== TurboID labelling around Emc6 versus Sbh1 in Saccharomyces cerevisiae with auxin-induced depletion of endogenous biotinylation ==

Yeast has several abundant proteins that carry biotin naturally, mostly carboxylases biotinylated by the ligase Bpl1, and these crowd streptavidin pull-downs. In this design Bpl1 carries an auxin-inducible degron together with the plant receptor OsTIR1, so adding auxin destroys Bpl1 and lowers that background. Cells expressing TurboID-HA fused to Emc6, a subunit of the ER membrane protein complex insertase, or to Sbh1 of the Sec61 translocon as the comparison, were grown with auxin and biotin, and biotin-tagged proteins were captured on streptavidin.

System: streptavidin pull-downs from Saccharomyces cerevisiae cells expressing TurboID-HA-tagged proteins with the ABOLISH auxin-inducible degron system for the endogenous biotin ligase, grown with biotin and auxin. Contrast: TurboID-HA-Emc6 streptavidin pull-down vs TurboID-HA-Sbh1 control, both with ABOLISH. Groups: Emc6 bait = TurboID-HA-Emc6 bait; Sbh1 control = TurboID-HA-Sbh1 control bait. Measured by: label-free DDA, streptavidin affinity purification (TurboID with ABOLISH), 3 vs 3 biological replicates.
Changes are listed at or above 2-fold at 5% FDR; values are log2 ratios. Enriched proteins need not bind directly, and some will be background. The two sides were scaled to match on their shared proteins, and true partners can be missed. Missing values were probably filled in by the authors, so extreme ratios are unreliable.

Of 791 proteins tested, 10 were enriched.

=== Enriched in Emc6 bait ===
  EMC2 ER membrane protein complex subunit 2 [P47133]  +5.0, 3/3 agree
  EMC1 ER membrane protein complex subunit 1 [P25574]  +4.7, 3/3 agree
  EMC4 ER membrane protein complex subunit 4 [P53073]  +4.3, 3/3 agree
  PDR12 ATP-dependent permease PDR12 [Q02785]  +3.7, 3/3 agree
  TAT1 Valine/tyrosine/tryptophan amino-acid permease 1 [P38085]  +3.5, 3/3 agree
  PMA2 Plasma membrane ATPase 2 [P19657]  +2.9, 3/3 agree
  SPF1 Endoplasmic reticulum transmembrane helix translocase [P39986]  +2.5, 3/3 agree
  PDR5 Pleiotropic ABC efflux transporter of multiple drugs [P33302]  +2.5, 3/3 agree
  FKS1/GSC2 1,3-beta-glucan synthase component FKS1 [P38631]  +2.0, 3/3 agree
  PHO84 Inorganic phosphate transporter PHO84 [P25297]  +1.2, 3/3 agree

The EMC subunits EMC1, EMC2 and EMC4 lead, followed by multi-pass plasma membrane proteins such as the transporters PDR12, PDR5, TAT1 and PHO84, the proton pump PMA2 and the glucan synthase FKS1, a set typical of EMC-dependent membrane proteins. PMA2 is nearly identical to the much more abundant PMA1, so peptides assigned to it may partly reflect both pumps.